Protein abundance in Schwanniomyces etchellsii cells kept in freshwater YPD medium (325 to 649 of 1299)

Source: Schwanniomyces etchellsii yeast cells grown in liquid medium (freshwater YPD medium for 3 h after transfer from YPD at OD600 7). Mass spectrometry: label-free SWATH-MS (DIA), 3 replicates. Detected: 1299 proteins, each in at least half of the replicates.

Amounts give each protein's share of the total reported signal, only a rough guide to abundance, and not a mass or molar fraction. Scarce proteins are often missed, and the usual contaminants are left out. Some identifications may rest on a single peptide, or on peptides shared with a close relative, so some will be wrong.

Gene name	Name	Organism	Amount (%)
AC631_00316	Fatty acid synthase subunit beta	Debaryomyces fabryi	0.06
CYS4	Cystathionine beta-synthase	Scheffersomyces stipitis	0.06
B0A52_07957	Pyruvate kinase	Exophiala mesophila	0.06
DEHA2E11594g	DEHA2E11594p	Debaryomyces hansenii	0.06
DEHA2F25564g	ATP synthase subunit d, mitochondrial	Debaryomyces hansenii	0.059
DEHA2G13024g	26S proteasome regulatory subunit 6A	Debaryomyces hansenii	0.059
PICST_54024	Delta-aminolevulinic acid dehydratase	Scheffersomyces stipitis	0.059
DEHA2F19932g	Transaldolase	Debaryomyces hansenii	0.059
ARP2	Endocytosis and membrane growth and polarity	Scheffersomyces stipitis	0.058
CORT_0A04240	Cox5 cytochrome oxidase subunit V	Candida orthopsilosis	0.058
DEHA2D02948g	DEHA2D02948p	Debaryomyces hansenii	0.058
ATP4	ATP synthase subunit 4	Scheffersomyces stipitis	0.057
KLTH0G18766g	Tubulin beta chain	Lachancea thermotolerans	0.056
PGUG_02547	10 kDa heat shock protein, mitochondrial	Meyerozyma guilliermondii	0.056
DEHA2F21120g	DEHA2F21120p	Debaryomyces hansenii	0.056
LAME_0B05160G	Fatty acid synthase subunit alpha	Lachancea meyersii	0.056
A0A512UFD2			0.056
CORT_0A10560	Rpl21a ribosomal protein	Candida orthopsilosis	0.056
CANTEDRAFT_113010	acetyl-CoA C-acetyltransferase	Candida tenuis	0.056
BMH1	BMH1 protein	Cyberlindnera jadinii	0.056
ARG4	argininosuccinate lyase	Komagataella pastoris	0.056
PGUG_01171	60S ribosomal protein L10	Meyerozyma guilliermondii	0.055
PGUG_03975	Protein transport protein SEC61 alpha subunit	Meyerozyma guilliermondii	0.055
CANTEDRAFT_136776	Polyadenylate-binding protein	Candida tenuis	0.055
LELG_03466	Glutamine synthetase	Lodderomyces elongisporus	0.055
Piso0_003385	Eukaryotic translation initiation factor 3 subunit C	Pichia sorbitophila	0.054
CPAR2_204960	Adenylosuccinate lyase	Candida parapsilosis	0.054
PGUG_01405	Triosephosphate isomerase	Meyerozyma guilliermondii	0.054
CANTEDRAFT_113467	cystathionine gamma-lyase	Candida tenuis	0.054
Piso0_005136	MICOS complex subunit MIC10	Pichia sorbitophila	0.053
gpd1	Glycerol-3-phosphate dehydrogenase [NAD(+)]	Debaryomyces subglobosus	0.052
CORT_0A00610	Phosphoenolpyruvate carboxykinase (ATP)	Candida orthopsilosis	0.052
PGUG_03627	CCT-theta	Meyerozyma guilliermondii	0.052
DEHA2F09438g	Ras-like protein 1	Debaryomyces hansenii	0.052
SPF1	Ion-transporting P-type ATPase	Candida albicans	0.052
Cd36_12850	6-phosphogluconate dehydrogenase, decarboxylating	Candida dubliniensis	0.051
HMPREF1120_03123	Plasma membrane ATPase	Exophiala dermatitidis	0.051
A0A510P8A6			0.051
OLE1	Acyl-CoA desaturase	Candida albicans	0.051
Piso0_005183	Piso0_005183 protein	Pichia sorbitophila	0.051
CANTEDRAFT_115258	60S ribosomal protein L7	Candida tenuis	0.051
NDAI0J01890	Ketol-acid reductoisomerase, mitochondrial	Naumovozyma dairenensis	0.05
CORT_0D06480	Proteasome subunit alpha type	Candida orthopsilosis	0.05
B9J08_003138	ATP synthase subunit 4	Candidozyma auris	0.049
FAS2	Fatty acid synthase subunit alpha	Scheffersomyces stipitis	0.049
Piso0_004097	Nascent polypeptide-associated complex subunit beta	Pichia sorbitophila	0.049
Piso0_003804	Piso0_000642 protein	Pichia sorbitophila	0.049
LSM4	LSM complex subunit LSM4	Debaryomyces hansenii	0.049
MPUL0E03720	Ornithine aminotransferase	Metschnikowia aff.	0.049
CANARDRAFT_175307	2-isopropylmalate synthase	[Candida] arabinofermentans	0.048
YALI0_E35046g	YALI0E35046p	Yarrowia lipolytica	0.048
Piso0_005131	Piso0_005131 protein	Pichia sorbitophila	0.048
A0A0F7SUY4	Malate dehydrogenase	Phaffia rhodozyma	0.047
Piso0_002984	Piso0_002984 protein	Pichia sorbitophila	0.047
DEHA2F01342g	glutaminase	Debaryomyces hansenii	0.047
KNAG0C02690	Pyrimidine-specific carbamoyl phosphate synthase-aspartate carbamoyl transferase	Huiozyma naganishii	0.047
Cd36_01550	Succinate--CoA ligase [ADP-forming] subunit alpha, mitochondrial	Candida dubliniensis	0.047
LELG_04935	Serine hydroxymethyltransferase	Lodderomyces elongisporus	0.046
R9X9J3			0.046
CLUG_00512	Inorganic pyrophosphatase	Clavispora lusitaniae	0.046
CLUG_04005	Succinate dehydrogenase [ubiquinone] iron-sulfur subunit, mitochondrial	Clavispora lusitaniae	0.046
CPAR2_805940	Phosphoribosylaminoimidazole carboxylase	Candida parapsilosis	0.046
A0A510P3Y9			0.045
NDAI0G00410	V-type proton ATPase proteolipid subunit	Naumovozyma dairenensis	0.045
DEHA2B09680g	asparagine synthase (glutamine-hydrolyzing)	Debaryomyces hansenii	0.045
CORT_0E04830	Fatty acid synthase subunit beta	Candida orthopsilosis	0.045
CANTEDRAFT_120970	ABC transporter domain-containing protein	Candida tenuis	0.045
A0A512U7F6			0.044
DEHA2E14212g	S-adenosylmethionine synthase	Debaryomyces hansenii	0.044
Piso0_004767	V-type proton ATPase catalytic subunit A	Pichia sorbitophila	0.044
MPUL0A01190	Adenosylhomocysteinase	Metschnikowia aff.	0.044
atp9	ATP synthase subunit 9, mitochondrial	Meyerozyma guilliermondii	0.044
G210_1549	Translation elongation factor 3 (EF-3), putative	Candida maltosa	0.044
Ecym_6085	MGS-like domain-containing protein	Eremothecium cymbalariae	0.044
CPAR2_703710	Carboxypeptidase	Candida parapsilosis	0.044
B9J08_000444	SEC14 cytosolic factor	Candidozyma auris	0.043
HPODL_02421	26S proteasome regulatory subunit 7 homolog	Ogataea parapolymorpha	0.043
LELG_03854	Fatty acid synthase subunit beta	Lodderomyces elongisporus	0.043
A0A512U5K3			0.043
G210_3639	Vesicle membrane receptor protein (V-SNARE), synaptobrevin/VAMP family member, putative	Candida maltosa	0.043
A0A421JK25			0.043
S6EK53			0.043
VIN7_9671	Acc1p	Saccharomyces cerevisiae	0.043
Piso0_001272	Coatomer subunit alpha	Pichia sorbitophila	0.043
MPUL0A08080	NADH-cytochrome b5 reductase	Metschnikowia aff.	0.042
GDH2	NAD-glutamate dehydrogenase	Scheffersomyces spartinae	0.042
CANTEDRAFT_101686	Elongation factor 2	Candida tenuis	0.042
CANINC_000777	Uncharacterized protein	Pichia inconspicua	0.042
CANTEDRAFT_102161	Translation initiation factor SU	Candida tenuis	0.042
PGUG_01815	Prohibitin	Meyerozyma guilliermondii	0.042
G210_1871	Isocitrate dehydrogenase [NADP]	Candida maltosa	0.042
S6E662			0.042
G210_4347	60S ribosomal protein L8	Candida maltosa	0.042
Piso0_000107	ATP-dependent 6-phosphofructokinase	Pichia sorbitophila	0.042
sla2	Cytoskeleton assembly control protein Sla2p	Candida albicans	0.042
BN7_6167	60S ribosomal protein L32	Wickerhamomyces ciferrii	0.042
A0A512UNY4			0.042
DEHA2G00792g	Importin subunit alpha	Debaryomyces hansenii	0.042
Piso0_002794	Glycine cleavage system P protein	Pichia sorbitophila	0.041
NUC1	NADH-ubiquinone oxidoreductase 49 kDa subunit, mitochondrial	Scheffersomyces stipitis	0.041
CORT_0E02670	Nhp6a non-histone chromatin component	Candida orthopsilosis	0.041
Piso0_000385	Piso0_000385 protein	Pichia sorbitophila	0.041
TIF32	Eukaryotic translation initiation factor 3 subunit A	Wickerhamomyces ciferrii	0.041
CORT_0B06450	Negative regulator of the PHO system	Candida orthopsilosis	0.041
Piso0_002974	Threonine--tRNA ligase, cytoplasmic	Pichia sorbitophila	0.041
KNAG0M00920	Elongation factor Tu	Huiozyma naganishii	0.041
PMKS-000793	Fatty acid synthase subunit alpha	Pichia membranifaciens	0.041
SCC2	Sister chromatid cohesion protein	Komagataella pastoris	0.041
HPODL_03693	pyridoxal 5'-phosphate synthase	Ogataea parapolymorpha	0.041
CANTEDRAFT_105980	ARF/SAR superfamily protein	Candida tenuis	0.04
DEHA2E06600g	Serine hydroxymethyltransferase	Debaryomyces hansenii	0.04
PGUG_00316	ATP synthase subunit gamma	Meyerozyma guilliermondii	0.04
I2K0C1			0.04
DEHA2D08778g	DEHA2D08778p	Debaryomyces hansenii	0.04
Piso0_001555	Piso0_001555 protein	Pichia sorbitophila	0.04
EFT2	Elongation factor 2	Wickerhamomyces ciferrii	0.04
BRENAR_LOCUS3911	DEKNAAC104161	Brettanomyces naardenensis	0.04
TBLA0I01320	Glucose-6-phosphate 1-epimerase	Henningerozyma blattae	0.039
CANTEDRAFT_97542	Ribosomal protein 60S	Candida tenuis	0.039
KLLA0_F00440g	KLLA0F00440p	Kluyveromyces lactis	0.039
NCAS0G04200	Fumarate reductase	Naumovozyma castellii	0.039
Piso0_002718	6-phosphogluconolactonase-like protein	Pichia sorbitophila	0.039
PGUG_03409	T-complex protein 1 subunit eta	Meyerozyma guilliermondii	0.039
G210_0815	UTP--glucose-1-phosphate uridylyltransferase	Candida maltosa	0.039
RHO3	GTP-binding protein RHO3	Candida albicans	0.039
CORT_0A08740	Kes1 protein	Candida orthopsilosis	0.038
A0A512UK95			0.038
Piso0_001643	Pyruvate dehydrogenase E1 component subunit alpha	Pichia sorbitophila	0.038
CPAR2_207320	60S ribosomal protein L44	Candida parapsilosis	0.038
CORT_0A10950	Isocitrate dehydrogenase [NAD] subunit 2, mitochondrial	Candida orthopsilosis	0.038
A0A1S7HQF6			0.037
DEHA2D02552g	Squalene synthase	Debaryomyces hansenii	0.037
CLUG_02677	60S ribosomal protein L12	Clavispora lusitaniae	0.037
A0A512UGW0			0.037
G210_1588	Eukaryotic translation initiation factor eIF-5, putative	Candida maltosa	0.037
ADH1	alcohol dehydrogenase	Wickerhamomyces ciferrii	0.037
G210_0087	S-(hydroxymethyl)glutathione dehydrogenase	Candida maltosa	0.037
Piso0_000453	glutamine--fructose-6-phosphate transaminase (isomerizing)	Pichia sorbitophila	0.037
G210_3551	Delta(24(24(1)))-sterol reductase	Candida maltosa	0.037
Piso0_001762	Cytochrome c oxidase subunit 6, mitochondrial	Pichia sorbitophila	0.036
CLUG_01383	Tryptophan synthase	Clavispora lusitaniae	0.036
DEHA2G15136g	Dolichol-phosphate mannosyltransferase subunit 1	Debaryomyces hansenii	0.036
A0A512UCZ0			0.035
CPAR2_803750	Malate dehydrogenase	Candida parapsilosis	0.035
CANTEDRAFT_111397	1,3-beta-glucan synthase	Candida tenuis	0.035
CORT_0B00130	Pyruvate dehydrogenase E1 component subunit alpha	Candida orthopsilosis	0.035
CLUG_01893	Glycerol-1-phosphate phosphohydrolase	Clavispora lusitaniae	0.035
Piso0_004126	GMP synthase [glutamine-hydrolyzing]	Pichia sorbitophila	0.035
CPAR2_200650	Inositol-3-phosphate synthase	Candida parapsilosis	0.035
ERG6	Sterol 24-C-methyltransferase	Sugiyamaella lignohabitans	0.034
AB675_4701	Pyrimidine-specific carbamoyl phosphate synthase-aspartate carbamoyl transferase	Cyphellophora attinorum	0.034
KLLA0_C16874g	Tubulin alpha chain	Kluyveromyces lactis	0.034
SSE1	Heat shock protein of HSP70 family	Scheffersomyces stipitis	0.034
Piso0_004640	Piso0_004640 protein	Pichia sorbitophila	0.034
DEHA2C08030g	DEHA2C08030p	Debaryomyces hansenii	0.034
POL30	DNA sliding clamp PCNA	Scheffersomyces stipitis	0.034
LELG_03353	Bifunctional purine biosynthesis protein ADE17	Lodderomyces elongisporus	0.034
Piso0_005255	Piso0_005255 protein	Pichia sorbitophila	0.034
LELG_00896	S-adenosylmethionine synthase	Lodderomyces elongisporus	0.034
Piso0_002469	Eukaryotic translation initiation factor 5A	Pichia sorbitophila	0.034
PGUG_04814	Heat shock protein 70 2	Meyerozyma guilliermondii	0.034
DEHA2F01254g	Mitochondrial import receptor subunit TOM20	Debaryomyces hansenii	0.033
A0A202GFF1			0.033
PICST_86741	Chromosome region maintenance protein 1	Scheffersomyces stipitis	0.033
MPUL0D03040	Peptidyl-prolyl cis-trans isomerase	Metschnikowia aff.	0.033
GSC1	1,3-beta-glucan synthase	Candida albicans	0.033
cob	Cytochrome b	Candida tropicalis	0.033
CTRG_03780	rRNA 2'-O-methyltransferase fibrillarin	Candida tropicalis	0.033
Piso0_003421	Eukaryotic translation initiation factor 5B	Pichia sorbitophila	0.033
Cd36_07880	CBS domain-containing protein	Candida dubliniensis	0.033
PGUG_04428	Cell division control protein 48	Meyerozyma guilliermondii	0.033
TUB2	Tubulin beta chain	Scheffersomyces stipitis	0.032
CTRG_02367	ATP-dependent RNA helicase DBP5	Candida tropicalis	0.032
Piso0_001378	Pyrimidine-specific carbamoyl phosphate synthase-aspartate carbamoyl transferase	Pichia sorbitophila	0.032
DEHA2D04026g	DEHA2D04026p	Debaryomyces hansenii	0.032
BN7_1573	Histone H4	Wickerhamomyces ciferrii	0.031
MET3	Sulfate adenylyltransferase	Lodderomyces elongisporus	0.031
CAWG_03271	NADH-cytochrome b5 reductase	Candida albicans	0.031
RHTO_04947	Yst0336-like domain protein	Rhodotorula toruloides	0.031
CCT5	T-complex protein 1 subunit epsilon	Komagataella phaffii	0.031
I2JUW3			0.031
CANTEDRAFT_105647	Bifunctional purine biosynthesis protein ADE17	Candida tenuis	0.031
CTRG_02556	Serine--tRNA ligase, cytoplasmic	Candida tropicalis	0.031
CANTEDRAFT_113435	Ribosomal protein L5	Candida tenuis	0.031
MES1	methionine--tRNA ligase	Scheffersomyces stipitis	0.031
CTRG_02172	NADH-ubiquinone oxidoreductase 30.4 kDa subunit, mitochondrial	Candida tropicalis	0.031
GNLVRS02_ARAD1D26422g	ATP-dependent 6-phosphofructokinase	Blastobotrys adeninivorans	0.031
Cd36_02180	60S ribosomal protein L26, putative	Candida dubliniensis	0.03
Piso0_004330	Phosphotransferase	Pichia sorbitophila	0.03
A0A510NY98			0.03
DEHA2E06556g	Phosphotransferase	Debaryomyces hansenii	0.03
DEHA2C05236g	DEHA2C05236p	Debaryomyces hansenii	0.03
CANTEDRAFT_118900	Proteasome subunit alpha type	Candida tenuis	0.03
CANTEDRAFT_116810	Malate dehydrogenase	Candida tenuis	0.03
SAH1	Adenosylhomocysteinase	Cyberlindnera jadinii	0.029
PRT1	Eukaryotic translation initiation factor 3 subunit B	Candida albicans	0.029
CLUG_01799	methionine--tRNA ligase	Clavispora lusitaniae	0.029
GRS1	glycine--tRNA ligase	Sugiyamaella lignohabitans	0.029
Piso0_002930	Succinate dehydrogenase [ubiquinone] iron-sulfur subunit, mitochondrial	Pichia sorbitophila	0.029
PaG_00322	UTP--glucose-1-phosphate uridylyltransferase	Moesziomyces aphidis	0.029
DEHA2E00836g	L-lactate dehydrogenase (cytochrome)	Debaryomyces hansenii	0.028
Piso0_000971	Nucleolar protein 56	Pichia sorbitophila	0.028
DEHA2E19778g	Mitochondrial thiamine pyrophosphate carrier 1	Debaryomyces hansenii	0.028
HEF3	Hef3p	Saccharomyces cerevisiae	0.028
DEHA2F09086g	Histidine biosynthesis trifunctional protein	Debaryomyces hansenii	0.028
CPAR2_804190	Cell division control protein 48	Candida parapsilosis	0.028
B9J08_002786	Ribosomal protein L7/L12	Candidozyma auris	0.028
A0A510P5F5			0.028
MIS1	C-1-tetrahydrofolate synthase, cytoplasmic	Sugiyamaella lignohabitans	0.028
DEHA2G05610g	Ribonucleoside-diphosphate reductase	Debaryomyces hansenii	0.028
CORT_0B01190	Pdc11 pyruvate decarboxylase	Candida orthopsilosis	0.028
DEHA2F17798g	2-oxoglutarate dehydrogenase, mitochondrial	Debaryomyces hansenii	0.028
DEHA2C11946g	dynamin GTPase	Debaryomyces hansenii	0.027
TBLA0B02830	Nucleolar protein 58	Henningerozyma blattae	0.027
GCV1	Aminomethyltransferase	Komagataella pastoris	0.027
DEHA2F06182g	Pyrroline-5-carboxylate reductase	Debaryomyces hansenii	0.027
THI4	Thiamine thiazole synthase	Candida orthopsilosis	0.027
CPA2	Carbamoyl phosphate synthase arginine-specific large chain	Candida albicans	0.027
KLLA0_A04125g	KLLA0A04125p	Kluyveromyces lactis	0.027
CORT_0H01060	glutamine--tRNA ligase	Candida orthopsilosis	0.027
THI4	Thiamine thiazole synthase	Meyerozyma guilliermondii	0.027
Piso0_003872	Calmodulin	Pichia sorbitophila	0.027
A0A510P0K6			0.027
CAWG_04957	alanine--glyoxylate transaminase	Candida albicans	0.026
DEHA2F02662g	40S ribosomal protein S12	Debaryomyces hansenii	0.026
CLUG_05871	ATP-grasp domain-containing protein	Clavispora lusitaniae	0.026
LYS2	Alpha-aminoadipate reductase	Scheffersomyces stipitis	0.026
DEHA2A14168g	DEHA2A14168p	Debaryomyces hansenii	0.026
PGUG_05261	ABC transporter domain-containing protein	Meyerozyma guilliermondii	0.026
LELG_05559	3-isopropylmalate dehydrogenase	Lodderomyces elongisporus	0.026
BN7_1366	Adenylosuccinate synthetase	Wickerhamomyces ciferrii	0.026
Piso0_001720	Piso0_001720 protein	Pichia sorbitophila	0.026
CANTEDRAFT_92334	Protein transport protein SEC13	Candida tenuis	0.026
CENPK1137D_594	peptidylprolyl isomerase	Saccharomyces cerevisiae	0.026
MPUL0D06030	Farnesyl pyrophosphate synthase	Metschnikowia aff.	0.026
LELG_03210	Actin-related protein 2/3 complex subunit	Lodderomyces elongisporus	0.026
DEHA2E08932g	V-type proton ATPase subunit D	Debaryomyces hansenii	0.026
CLUG_02799	40S ribosomal protein S7	Clavispora lusitaniae	0.025
MPUL0B06340	Isocitrate dehydrogenase [NADP]	Metschnikowia aff.	0.025
A0A512UJH2			0.025
C5L36_0C10390	2-oxoglutarate dehydrogenase, mitochondrial	Pichia kudriavzevii	0.025
CLUG_05667	Small ribosomal subunit protein RACK1	Clavispora lusitaniae	0.025
DEHA2F08514g	homocitrate synthase	Debaryomyces hansenii	0.025
Piso0_000439	Sterol 24-C-methyltransferase	Pichia sorbitophila	0.025
CANTEDRAFT_103403	AAA+ ATPase domain-containing protein	Candida tenuis	0.025
CANTEDRAFT_126909	Heat shock protein 78, mitochondrial HSP78	Candida tenuis	0.025
WICANDRAFT_55284	Clp R domain-containing protein	Wickerhamomyces anomalus	0.025
FAS2	Fatty acid synthase subunit alpha	Candida albicans	0.025
Piso0_004103	Catalase	Pichia sorbitophila	0.025
BN1211_2452	Glutathione peroxidase	Cyberlindnera jadinii	0.025
CANTEDRAFT_115887	Prohibitin	Candida tenuis	0.025
CANINC_004462	ATP phosphoribosyltransferase	Pichia inconspicua	0.025
LELG_03974	26S proteasome regulatory subunit RPN8	Lodderomyces elongisporus	0.024
HPODL_00072	Translationally-controlled tumor protein homolog	Ogataea parapolymorpha	0.024
Q1W5W1	non-chaperonin molecular chaperone ATPase	Komagataella pastoris	0.024
A0A202G2M5			0.024
NCAS0D04380	Uncharacterized protein	Naumovozyma castellii	0.024
B9J08_000692	RanBD1 domain-containing protein	Candidozyma auris	0.024
H6U692	Peroxidase	Candida oleophila	0.024
LEU4	2-isopropylmalate synthase	Scheffersomyces stipitis	0.024
CANTEDRAFT_116275	V-type proton ATPase subunit C	Candida tenuis	0.024
A0A512UHW6			0.024
IDP1	Isocitrate dehydrogenase [NADP]	Komagataella phaffii	0.024
PGUG_00730	Aspartate-semialdehyde dehydrogenase	Meyerozyma guilliermondii	0.024
PGUG_02634	Clathrin heavy chain	Meyerozyma guilliermondii	0.023
SYR1	arginine--tRNA ligase	Scheffersomyces stipitis	0.023
PGUG_04310	Histidine--tRNA ligase, mitochondrial	Meyerozyma guilliermondii	0.023
CANTEDRAFT_131890	1,3-beta-glucanosyltransferase	Candida tenuis	0.023
CAWG_01396	3-isopropylmalate dehydratase	Candida albicans	0.023
G210_0822	Mitochondrial inner membrane import translocase subunit	Candida maltosa	0.023
Piso0_000202	Eukaryotic translation initiation factor 3 subunit I	Pichia sorbitophila	0.023
DEHA2F09724g	Proteasome subunit alpha type	Debaryomyces hansenii	0.023
RPL17B	YL17	Kluyveromyces marxianus	0.023
FBP1	Fructose-1,6-bisphosphatase	Scheffersomyces stipitis	0.023
B9J08_003300	NADH:ubiquinone oxidoreductase 30kDa subunit domain-containing protein	Candidozyma auris	0.023
Cd36_86570	Saccharopine dehydrogenase [NADP(+), L-glutamate-forming]	Candida dubliniensis	0.022
FLD1	S-(hydroxymethyl)glutathione dehydrogenase	Candida boidinii	0.022
A0A512UAK6			0.022
CLUG_01856	Adenosylhomocysteinase	Clavispora lusitaniae	0.022
LAME_0E07250G	Fatty acid synthase subunit beta	Lachancea meyersii	0.022
G210_5895	Glycosyl hydrolase, putative	Candida maltosa	0.022
DEHA2G18832g	Isopentenyl-diphosphate Delta-isomerase	Debaryomyces hansenii	0.022
URA6	Uridylate kinase	Komagataella phaffii	0.022
PGUG_03485	Aspartate aminotransferase	Meyerozyma guilliermondii	0.022
I2JT64			0.022
W97_03092	Protein transport protein SEC24	Coniosporium apollinis	0.022
DEHA2B14740g	DEHA2B14740p	Debaryomyces hansenii	0.022
PICST_55136	Proteasome subunit alpha type	Scheffersomyces stipitis	0.022
CLUG_03441	2-isopropylmalate synthase	Clavispora lusitaniae	0.021
BN7_6524	Calcium-binding mitochondrial carrier protein	Wickerhamomyces ciferrii	0.021
DEHA2A08646g	Peroxisomal hydratase-dehydrogenase-epimerase	Debaryomyces hansenii	0.021
CANTEDRAFT_109055	UTP--glucose-1-phosphate uridylyltransferase	Candida tenuis	0.021
Piso0_003585	Actin-related protein 3	Pichia sorbitophila	0.021
Cd36_34840	S-formylglutathione hydrolase	Candida dubliniensis	0.021
CORT_0A11180	Mitogen-activated protein kinase	Candida orthopsilosis	0.021
DEHA2E13552g	sphingolipid C(9)-methyltransferase	Debaryomyces hansenii	0.021
Piso0_003752	Aminopeptidase	Pichia sorbitophila	0.021
CANTEDRAFT_96903	Protein transport protein SEC23	Candida tenuis	0.021
CPAR2_301110	glutamate--tRNA ligase	Candida parapsilosis	0.021
PICST_79556	40S ribosomal protein S4	Scheffersomyces stipitis	0.021
Piso0_000034	alanine--glyoxylate transaminase	Pichia sorbitophila	0.021
VPS21	Rab family GTPase	Candida albicans	0.02
PGUG_01967	CCT-beta	Meyerozyma guilliermondii	0.02
CAWG_01009	SEC14 homolog 3	Candida albicans	0.02
HPODL_03583	ER-derived vesicles protein ERV14	Ogataea parapolymorpha	0.02
LELG_02894	Hyaluronan/mRNA-binding protein domain-containing protein	Lodderomyces elongisporus	0.02
WICANDRAFT_25185	Glyceraldehyde-3-phosphate dehydrogenase	Wickerhamomyces anomalus	0.02
CLUG_01431	Uncharacterized protein	Clavispora lusitaniae	0.02
AWRI3580_g324	Adenylyl-sulfate kinase	Hanseniaspora uvarum	0.02
DEHA2D09966g	Coronin	Debaryomyces hansenii	0.02
CAALFM_C107630WA	Monothiol glutaredoxin-5, mitochondrial	Candida albicans	0.02
PGUG_00251	Coatomer subunit beta	Meyerozyma guilliermondii	0.02
HPODL_04747	Epsin	Ogataea parapolymorpha	0.02
HPODL_03721	T-complex protein 1 subunit zeta	Ogataea parapolymorpha	0.02
RHOBADRAFT_65960	Inosine-5'-monophosphate dehydrogenase	Rhodotorula graminis	0.02
CANTEDRAFT_113278	p-loop containing nucleoside triphosphate hydrolase protein	Candida tenuis	0.019
S6E968			0.019
YALI0_F17820g	Glutamate dehydrogenase	Yarrowia lipolytica	0.019
CIR1	Probable electron transfer flavoprotein subunit beta	Sugiyamaella lignohabitans	0.019
A0A512U7R6			0.019
Piso0_001233	Piso0_001233 protein	Pichia sorbitophila	0.019
BON22_5339	Ornithine aminotransferase	Cyberlindnera fabianii	0.019
CCT3	T-complex protein 1 subunit gamma	Candida albicans	0.019
Piso0_003493	Piso0_003493 protein	Pichia sorbitophila	0.019
KAFR0A06280	Ketol-acid reductoisomerase, mitochondrial	Kazachstania africana	0.019